Title: Macaca mulatta GDAP1 Ganglioside-induced differentiation-associated protein 1

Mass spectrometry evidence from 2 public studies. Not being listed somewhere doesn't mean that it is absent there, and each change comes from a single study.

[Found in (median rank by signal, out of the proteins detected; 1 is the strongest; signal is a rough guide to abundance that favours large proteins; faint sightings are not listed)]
- hypothalamus  no. 560 of 6100 (1 study)
- supramarginal gyrus  no. 640 of 6200 (1 study)
- entorhinal cortex  no. 320 of 1300 (1 study)
- superior temporal gyrus  no. 790 of 6000 (1 study)
- primary visual cortex  no. 400 of 1200 (1 study)
- pituitary gland  no. 1100 of 7200 (1 study)
- dorsolateral prefrontal cortex  no. 480 of 1100 (1 study)
- frontal pole  no. 1400 of 6000 (1 study)
- hippocampus  no. 2200 of 5800 (1 study)
- adrenal gland  no. 2900 of 7100 (1 study)
- ovary  no. 2400 of 4400 (1 study)
- carotid artery  no. 2600 of 4500 (1 study)
- pancreas  no. 3400 of 5300 (1 study)

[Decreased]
- elderly (23-27 years) vs juvenile (3 years) [ovary of female rhesus macaques]: 2.7-fold (n=4)